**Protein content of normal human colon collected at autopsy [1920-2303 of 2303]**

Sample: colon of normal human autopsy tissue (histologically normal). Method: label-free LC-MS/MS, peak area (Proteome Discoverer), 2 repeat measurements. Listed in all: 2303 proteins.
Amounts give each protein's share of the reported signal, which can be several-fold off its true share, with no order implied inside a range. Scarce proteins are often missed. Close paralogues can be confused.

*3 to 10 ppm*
* Mth938 domain-containing protein (AAMDC)
* ATP-binding cassette sub-family D member 1 (ABCD1)
* ATP-binding cassette sub-family F member 1 (ABCF1)
* Angiotensin-converting enzyme (ACE)
* Acyl-coenzyme A thioesterase 9, mitochondrial (ACOT9)
* Long-chain-fatty-acid--CoA ligase 5 (ACSL5)
* Adhesion G protein-coupled receptor E5 (ADGRE5)
* Proteasomal ubiquitin receptor ADRM1 (ADRM1)
* A-kinase anchor protein 9 (AKAP9)
* Diamine oxidase [copper-containing] (AOC1)
* AP-1 complex subunit mu-1 (AP1M1)
* AP-3 complex subunit mu-1 (AP3M1)
* Androgen receptor (AR)
* Brefeldin A-inhibited guanine nucleotide-exchange protein 1 (ARFGEF1)
* Brefeldin A-inhibited guanine nucleotide-exchange protein 2 (ARFGEF2)
* E3 ubiquitin-protein ligase ARIH1 (ARIH1)
* Armadillo repeat-containing protein 1 (ARMC1)
* Armadillo-like helical domain-containing protein 3 (ARMH3)
* Arrestin-C (ARR3)
* Beta-arrestin-1 (ARRB1)
* Arylsulfatase L (ARSL)
* Abnormal spindle-like microcephaly-associated protein (ASPM)
* Arginyl-tRNA--protein transferase 1 (ATE1)
* Ubiquitin-like-conjugating enzyme ATG3 (ATG3)
* Attractin (ATRN)
* Basal cell adhesion molecule (BCAM)
* Cholinesterase (BCHE)
* Mitochondrial chaperone BCS1 (BCS1L)
* Bisphosphoglycerate mutase (BPGM)
* Ribosome biogenesis protein BRX1 homolog (BRIX1)
* Bone marrow stromal antigen 2 (BST2)
* eIF5-mimic protein 2 (BZW1)
* Complement C1r subcomponent (C1R)
* Peripheral plasma membrane protein CASK (CASK)
* Protein CC2D2B (CC2D2B)
* Scavenger receptor cysteine-rich type 1 protein M160 (CD163L1)
* Phosphatidate cytidylyltransferase 2 (CDS2)
* Centrosome-associated protein 350 (CEP350)
* Complement factor D (CFD)
* Complement factor H-related protein 1 (CFHR1)
* Neural cell adhesion molecule L1-like protein (CHL1)
* Charged multivesicular body protein 7 (CHMP7)
* Chloride intracellular channel protein 5 (CLIC5)
* Chloride intracellular channel protein 6 (CLIC6)
* CAP-Gly domain-containing linker protein 1 (CLIP1)
* Lipid scramblase CLPTM1L (CLPTM1L)
* Protein canopy homolog 4 (CNPY4)
* Bifunctional coenzyme A synthase (COASY)
* Conserved oligomeric Golgi complex subunit 6 (COG6)
* COMM domain-containing protein 3 (COMMD3)
* Coatomer subunit epsilon (COPE)
* COP9 signalosome complex subunit 8 (COPS8)
* Catenin alpha-2 (CTNNA2)
* CTP synthase 1 (CTPS1)
* Chymotrypsinogen B (CTRB1)
* Chymotrypsinogen B2 (CTRB2)
* Lysosomal protective protein (CTSA)
* Cullin-4A (CUL4A)
* Disabled homolog 2 (DAB2)
* DDRGK domain-containing protein 1 (DDRGK1)
* Probable ATP-dependent RNA helicase DDX49 (DDX49)
* Disco-interacting protein 2 homolog C (DIP2C)
* Myotonin-protein kinase (DMPK)
* DnaJ homolog subfamily C member 11 (DNAJC11)
* DnaJ homolog subfamily C member 13 (DNAJC13)
* DnaJ homolog subfamily C member 9 (DNAJC9)
* Endothelin-converting enzyme 1 (ECE1)
* Interferon-induced, double-stranded RNA-activated protein kinase (EIF2AK2)
* Eukaryotic translation initiation factor 4 gamma 3 (EIF4G3)
* ER membrane protein complex subunit 1 (EMC1)
* Exocyst complex component 2 (EXOC2)
* Exocyst complex component 7 (EXOC7)
* Oxaloacetate tautomerase FAHD2A, mitochondrial (FAHD2A)
* Protein FAM98B (FAM98B)
* FERM, ARHGEF and pleckstrin domain-containing protein 1 (FARP1)
* Ubiquitin-like FUBI-ribosomal protein eS30 fusion protein (FAU)
* Fucose-1-phosphate guanylyltransferase (FPGT)
* FERM and PDZ domain-containing protein 1 (FRMPD1)
* Follistatin-related protein 1 (FSTL1)
* Ras GTPase-activating protein-binding protein 1 (G3BP1)
* Pro-glucagon (GCG)
* Glycine cleavage system H protein, mitochondrial (GCSH)
* ARF GTPase-activating protein GIT1 (GIT1)
* ARF GTPase-activating protein GIT2 (GIT2)
* Cytokine-like nuclear factor N-PAC (GLYR1)
* Ganglioside GM2 activator (GM2A)
* Guanine nucleotide-binding protein G(I)/G(S)/G(O) subunit gamma-5 (GNG5)
* Golgin subfamily A member 2 (GOLGA2)
* Histidine--tRNA ligase, cytoplasmic (HARS1)
* Host cell factor 1 (HCFC1)
* 5'-deoxynucleotidase HDDC2 (HDDC2)
* HCLS1-binding protein 3 (HS1BP3)
* Intercellular adhesion molecule 1 (ICAM1)
* Immunoglobulin kappa variable 1-17 (IGKV1-17)
* Immunoglobulin kappa variable 1-6 (IGKV1-6)
* Inhibitor of nuclear factor kappa-B kinase-interacting protein (IKBIP)
* Importin-4 (IPO4)
* Importin-8 (IPO8)
* Inositol-3-phosphate synthase 1 (ISYNA1)
* Integrin beta-4 (ITGB4)
* Inter-alpha-trypsin inhibitor heavy chain H3 (ITIH3)
* 3-ketodihydrosphingosine reductase (KDSR)
* Kinesin light chain 1 (KLC1)
* Kynurenine--oxoglutarate transaminase 3 (KYAT3)
* Laminin subunit alpha-2 (LAMA2)
* La-related protein 1 (LARP1)
* La-related protein 1B (LARP1B)
* Lysosomal acid lipase/cholesteryl ester hydrolase (LIPA)
* Leucine-rich repeat-containing protein 20 (LRRC20)
* Protein LZIC (LZIC)
* Leucine zipper putative tumor suppressor 2 (LZTS2)
* Alpha-mannosidase 2 (MAN2A1)
* Methionine adenosyltransferase 2 subunit beta (MAT2B)
* Methylcrotonoyl-CoA carboxylase beta chain, mitochondrial (MCCC2)
* DNA replication licensing factor MCM3 (MCM3)
* MOB kinase activator 2 (MOB2)
* Large ribosomal subunit protein bL17m (MRPL17)
* Small ribosomal subunit protein mS27 (MRPS27)
* Mitochondrial amidoxime reducing component 2 (MTARC2)
* Poly(A) RNA polymerase, mitochondrial (MTPAP)
* Methionine synthase (MTR)
* Exosome RNA helicase MTR4 (MTREX)
* Interferon-induced GTP-binding protein Mx1 (MX1)
* Interferon-induced GTP-binding protein Mx2 (MX2)
* Myeloid-associated differentiation marker (MYADM)
* c-Myc-binding protein (MYCBP)
* Unconventional myosin-Ie (MYO1E)
* Unconventional myosin-IXb (MYO9B)
* Alpha-N-acetylglucosaminidase (NAGLU)
* Nicotinate phosphoribosyltransferase (NAPRT)
* Cytoplasmic protein NCK2 (NCK2)
* Nuclear distribution protein nudE homolog 1 (NDE1)
* Nuclear distribution protein nudE-like 1 (NDEL1)
* NADH dehydrogenase [ubiquinone] 1 beta subcomplex subunit 8, mitochondrial (NDUFB8)
* Nicotinamide/nicotinic acid mononucleotide adenylyltransferase 1 (NMNAT1)
* Nucleolar protein 9 (NOP9)
* Ribosyldihydronicotinamide dehydrogenase [quinone] (NQO2)
* Neuropilin-2 (NRP2)
* 5'-nucleotidase (NT5E)
* Oxysterol-binding protein-related protein 1 (OSBPL1A)
* Polyadenylate-binding protein-interacting protein 1 (PAIP1)
* Pyruvate dehydrogenase protein X component, mitochondrial (PDHX)
* Phosphoribosylformylglycinamidine synthase (PFAS)
* Prefoldin subunit 6 (PFDN6)
* 6-phosphofructo-2-kinase/fructose-2,6-bisphosphatase 2 (PFKFB2)
* 6-phosphofructo-2-kinase/fructose-2,6-bisphosphatase 3 (PFKFB3)
* 6-phosphofructo-2-kinase/fructose-2,6-bisphosphatase 4 (PFKFB4)
* Membrane-associated progesterone receptor component 2 (PGRMC2)
* Phosphatidylinositol transfer protein alpha isoform (PITPNA)
* 1-phosphatidylinositol 4,5-bisphosphate phosphodiesterase delta-1 (PLCD1)
* Mitochondrial-processing peptidase subunit beta (PMPCB)
* Protein POF1B (POF1B)
* DNA-directed RNA polymerase III subunit RPC2 (POLR3B)
* Phosphopantothenate--cysteine ligase (PPCS)
* Periplakin (PPL)
* Protein phosphatase 1 regulatory subunit 12C (PPP1R12C)
* Serine/threonine-protein phosphatase 2A 55 kDa regulatory subunit B gamma isoform (PPP2R2C)
* 5'-AMP-activated protein kinase catalytic subunit alpha-1 (PRKAA1)
* 5'-AMP-activated protein kinase catalytic subunit alpha-2 (PRKAA2)
* Protein arginine N-methyltransferase 5 (PRMT5)
* Pre-mRNA-processing-splicing factor 8 (PRPF8)
* Phosphoribosyl pyrophosphate synthase-associated protein 2 (PRPSAP2)
* 26S proteasome regulatory subunit 6B (PSMC4)
* 26S proteasome non-ATPase regulatory subunit 1 (PSMD1)
* 26S proteasome non-ATPase regulatory subunit 14 (PSMD14)
* 26S proteasome non-ATPase regulatory subunit 9 (PSMD9)
* Polypyrimidine tract-binding protein 2 (PTBP2)
* Prothymosin alpha (PTMA)
* Receptor-type tyrosine-protein phosphatase delta (PTPRD)
* Receptor-type tyrosine-protein phosphatase F (PTPRF)
* Receptor-type tyrosine-protein phosphatase S (PTPRS)
* Peptidyl-tRNA hydrolase 2, mitochondrial (PTRH2)
* Poly(U)-binding-splicing factor PUF60 (PUF60)
* Transcriptional regulator protein Pur-beta (PURB)
* Sulfhydryl oxidase 1 (QSOX1)
* Rab3 GTPase-activating protein catalytic subunit (RAB3GAP1)
* DNA repair protein RAD50 (RAD50)
* Rap1 GTPase-GDP dissociation stimulator 1 (RAP1GDS1)
* RNA-binding protein with multiple splicing (RBPMS)
* Mitochondrial Rho GTPase 2 (RHOT2)
* Chaperone Ric-8A (RIC8A)
* Antiviral innate immune response receptor RIG-I (RIGI)
* Regulator of microtubule dynamics protein 1 (RMDN1)
* Regulator of microtubule dynamics protein 3 (RMDN3)
* Replication protein A 32 kDa subunit (RPA2)
* Large ribosomal subunit protein uL22 (RPL17)
* Large ribosomal subunit protein eL43 (RPL37A)
* Large ribosomal subunit protein uL6 (RPL9)
* Small ribosomal subunit protein uS11 (RPS14)
* Regulatory-associated protein of mTOR (RPTOR)
* Protein S100-A14 (S100A14)
* Histone deacetylase complex subunit SAP18 (SAP18)
* Secernin-3 (SCRN3)
* Vesicle-trafficking protein SEC22b (SEC22B)
* Protein transport protein Sec24D (SEC24D)
* Protein transport protein Sec61 subunit alpha isoform 2 (SEC61A2)
* Selenoprotein M (SELENOM)
* Superkiller complex protein 3 (SKIC3)
* Monocarboxylate transporter 1 (SLC16A1)
* Solute carrier family 2, facilitated glucose transporter member 2 (SLC2A2)
* Solute carrier family 2, facilitated glucose transporter member 4 (SLC2A4)
* Stromal membrane-associated protein 1 (SMAP1)
* Sorting nexin-4 (SNX4)
* Vinexin (SORBS3)
* Sortilin (SORT1)
* Nuclear autoantigen Sp-100 (SP100)
* Spondin-1 (SPON1)
* Signal recognition particle 14 kDa protein (SRP14)
* Serine/arginine repetitive matrix protein 1 (SRRM1)
* Serine/threonine-protein kinase 3 (STK3)
* Nesprin-3 (SYNE3)
* Translational activator of cytochrome c oxidase 1 (TACO1)
* TBC1 domain family member 1 (TBC1D1)
* Thromboxane-A synthase (TBXAS1)
* Alpha-globin transcription factor CP2 (TFCP2)
* THUMP domain-containing protein 1 (THUMPD1)
* Mitochondrial import inner membrane translocase subunit Tim9 (TIMM9)
* Tubulointerstitial nephritis antigen-like (TINAGL1)
* Tight junction protein 1 (TJP1)
* Transmembrane protein 245 (TMEM245)
* Protein disulfide-isomerase TMX3 (TMX3)
* TOM1-like protein 2 (TOM1L2)
* DNA topoisomerase 2-beta (TOP2B)
* Quinone oxidoreductase PIG3 (TP53I3)
* EKC/KEOPS complex subunit TP53RK (TP53RK)
* TRIO and F-actin-binding protein (TRIOBP)
* E3 ubiquitin-protein ligase TRIP12 (TRIP12)
* Thyroid receptor-interacting protein 6 (TRIP6)
* Thymidine phosphorylase (TYMP)
* Ubiquitin-conjugating enzyme E2 D1 (UBE2D1)
* UDP-glucose:glycoprotein glucosyltransferase 2 (UGGT2)
* Vacuolar protein-sorting-associated protein 25 (VPS25)
* WD repeat-containing protein 37 (WDR37)
* WD repeat-containing protein 82 (WDR82)
* Y-box-binding protein 1 (YBX1)

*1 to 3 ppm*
* ATP-binding cassette sub-family C member 4 (ABCC4)
* ATP-binding cassette sub-family D member 3 (ABCD3)
* Peroxisomal acyl-coenzyme A oxidase 3 (ACOX3)
* Adenylosuccinate lyase (ADSL)
* Arylsulfatase A (ARSA)
* Arf-GAP with SH3 domain, ANK repeat and PH domain-containing protein 1 (ASAP1)
* Arf-GAP with SH3 domain, ANK repeat and PH domain-containing protein 2 (ASAP2)
* Uncharacterized protein C1orf198 (C1orf198)
* Complement C5 (C5)
* Complement component C8 beta chain (C8B)
* Complement component C8 gamma chain (C8G)
* Caspase-6 (CASP6)
* Coiled-coil and C2 domain-containing protein 1A (CC2D1A)
* CD2-associated protein (CD2AP)
* Parafibromin (CDC73)
* Cadherin-related family member 5 (CDHR5)
* Cyclin-dependent kinase 5 (CDK5)
* Cysteine and histidine-rich domain-containing protein 1 (CHORDC1)
* Calponin-2 (CNN2)
* CCR4-NOT transcription complex subunit 10 (CNOT10)
* COMM domain-containing protein 2 (COMMD2)
* COMM domain-containing protein 9 (COMMD9)
* Cleavage and polyadenylation specificity factor subunit 6 (CPSF6)
* Alpha-catulin (CTNNAL1)
* Cullin-4B (CUL4B)
* Probable ATP-dependent RNA helicase DDX47 (DDX47)
* Dihydroorotate dehydrogenase (quinone), mitochondrial (DHODH)
* H/ACA ribonucleoprotein complex subunit DKC1 (DKC1)
* Dedicator of cytokinesis protein 5 (DOCK5)
* Developmentally-regulated GTP-binding protein 2 (DRG2)
* EGF-containing fibulin-like extracellular matrix protein 2 (EFEMP2)
* Protein FAM98A (FAM98A)
* Fetuin-B (FETUB)
* Bis(5'-adenosyl)-triphosphatase (FHIT)
* Peptidyl-prolyl cis-trans isomerase FKBP9 (FKBP9)
* Formin-binding protein 1 (FNBP1)
* Far upstream element-binding protein 3 (FUBP3)
* FYVE and coiled-coil domain-containing protein 1 (FYCO1)
* Galactocerebrosidase (GALC)
* Polypeptide N-acetylgalactosaminyltransferase 2 (GALNT2)
* GTPase IMAP family member 1 (GIMAP1)
* Gasdermin-E (GSDME)
* Hephaestin (HEPH)
* Gamma-interferon-inducible protein 16 (IFI16)
* Interferon-induced protein with tetratricopeptide repeats 5 (IFIT5)
* Junctophilin-2 (JPH2)
* Apolipoprotein(a) (LPA)
* MTOR-associated protein MEAK7 (MEAK7)
* LRP chaperone MESD (MESD)
* E3 ubiquitin-protein ligase Midline-1 (MID1)
* 72 kDa type IV collagenase (MMP2)
* Multimerin-2 (MMRN2)
* Protein MON2 homolog (MON2)
* Unconventional myosin-XVIIIa (MYO18A)
* Unconventional myosin-If (MYO1F)
* N-alpha-acetyltransferase 15, NatA auxiliary subunit (NAA15)
* N-acylethanolamine-hydrolyzing acid amidase (NAAA)
* Adaptin ear-binding coat-associated protein 2 (NECAP2)
* Serine/threonine-protein kinase Nek7 (NEK7)
* Non-homologous end-joining factor 1 (NHEJ1)
* NACHT, LRR and PYD domains-containing protein 7 (NLRP7)
* Nucleolar and coiled-body phosphoprotein 1 (NOLC1)
* Nuclear protein localization protein 4 homolog (NPLOC4)
* Nuclear pore membrane glycoprotein 210 (NUP210)
* Ornithine aminotransferase, mitochondrial (OAT)
* OCIA domain-containing protein 2 (OCIAD2)
* Prolyl 4-hydroxylase subunit alpha-1 (P4HA1)
* Protein mono-ADP-ribosyltransferase PARP9 (PARP9)
* Prenylcysteine oxidase 1-like (PCYOX1L)
* [Pyruvate dehydrogenase (acetyl-transferring)] kinase isozyme 1, mitochondrial (PDK1)
* [Pyruvate dehydrogenase [acetyl-transferring]]-phosphatase 1, mitochondrial (PDP1)
* Progesterone-induced-blocking factor 1 (PIBF1)
* Plexin domain-containing protein 2 (PLXDC2)
* Mitochondrial-processing peptidase subunit alpha (PMPCA)
* Popeye domain-containing protein 2 (POPDC2)
* Protein regulator of cytokinesis 1 (PRC1)
* Interferon-inducible double-stranded RNA-dependent protein kinase activator A (PRKRA)
* Protein arginine N-methyltransferase 1 (PRMT1)
* Protein arginine N-methyltransferase 8 (PRMT8)
* Phosphatidylglycerophosphatase and protein-tyrosine phosphatase 1 (PTPMT1)
* Tyrosine-protein phosphatase non-receptor type 23 (PTPN23)
* Paxillin (PXN)
* Ankycorbin (RAI14)
* Probable arginine--tRNA ligase, mitochondrial (RARS2)
* Splicing factor 45 (RBM17)
* Reticulophagy regulator 3 (RETREG3)
* Mitochondrial Rho GTPase 1 (RHOT1)
* Large ribosomal subunit protein eL34 (RPL34)
* Ras-related GTP-binding protein A (RRAGA)
* RRP12-like protein (RRP12)
* Spliceosome associated factor 3, U4/U6 recycling protein (SART3)
* Selenocysteine lyase (SCLY)
* Protein transport protein Sec31A (SEC31A)
* SERPINE1 mRNA-binding protein 1 (SERBP1)
* Small glutamine-rich tetratricopeptide repeat-containing protein alpha (SGTA)
* Sex hormone-binding globulin (SHBG)
* Superkiller complex protein 2 (SKIC2)
* Solute carrier family 12 member 2 (SLC12A2)
* Long-chain fatty acid transport protein 3 (SLC27A3)
* WD40 repeat-containing protein SMU1 (SMU1)
* U2 small nuclear ribonucleoprotein A' (SNRPA1)
* Serine/arginine-rich splicing factor 4 (SRSF4)
* Serine/arginine-rich splicing factor 6 (SRSF6)
* Suppressor of tumorigenicity 14 protein (ST14)
* Serine/threonine-protein kinase 24 (STK24)
* Nesprin-2 (SYNE2)
* TBC1 domain family member 24 (TBC1D24)
* Transducin-like enhancer protein 2 (TLE2)
* Thioredoxin-related transmembrane protein 2 (TMX2)
* Cdc42-interacting protein 4 (TRIP10)
* tRNA (adenine(58)-N(1))-methyltransferase non-catalytic subunit TRM6 (TRMT6)
* CCA tRNA nucleotidyltransferase 1, mitochondrial (TRNT1)
* Tumor susceptibility gene 101 protein (TSG101)
* Tubulin--tyrosine ligase-like protein 12 (TTLL12)
* U2 snRNP-associated SURP motif-containing protein (U2SURP)
* Uveal autoantigen with coiled-coil domains and ankyrin repeats (UACA)
* Ubiquitin-like modifier-activating enzyme 7 (UBA7)
* Ubiquitin-like domain-containing CTD phosphatase 1 (UBLCP1)
* Ubiquitin carboxyl-terminal hydrolase 15 (USP15)
* Ubiquitin carboxyl-terminal hydrolase 46 (USP46)
* Ubiquitin carboxyl-terminal hydrolase 47 (USP47)
* Utrophin (UTRN)
* Spermatogenesis-defective protein 39 homolog (VIPAS39)
* VPS35 endosomal protein-sorting factor-like (VPS35L)
* Vacuolar protein sorting-associated protein 45 (VPS45)
* von Willebrand factor A domain-containing protein 5A (VWA5A)
* Actin-binding protein WASF2 (WASF2)
* WASH complex subunit 5 (WASHC5)
* Zinc finger CCCH domain-containing protein 4 (ZC3H4)

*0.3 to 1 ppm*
* Uncharacterized protein C11orf96 (C11orf96)
* Cocaine- and amphetamine-regulated transcript protein (CARTPT)
* Procollagen galactosyltransferase 1 (COLGALT1)
* Bis(5'-adenosyl)-triphosphatase ENPP4 (ENPP4)
* Ectonucleotide pyrophosphatase/phosphodiesterase family member 7 (ENPP7)
* Exocyst complex component 5 (EXOC5)
* Exocyst complex component 6 (EXOC6)
* Vesicle transport protein GOT1B (GOLT1B)
* Gasdermin-D (GSDMD)
* HEAT repeat-containing protein 5A (HEATR5A)
* Kinesin-like protein KIF13A (KIF13A)
* Mitofusin-2 (MFN2)
* Condensin complex subunit 1 (NCAPD2)
* Nuclear receptor coactivator 5 (NCOA5)
* Glycylpeptide N-tetradecanoyltransferase 1 (NMT1)
* Nuclear pore complex protein Nup133 (NUP133)
* Ras-related protein Rab-44 (RAB44)
* Tetraspanin-14 (TSPAN14)
* Uridine 5'-monophosphate synthase (UMPS)
* Protein unc-13 homolog D (UNC13D)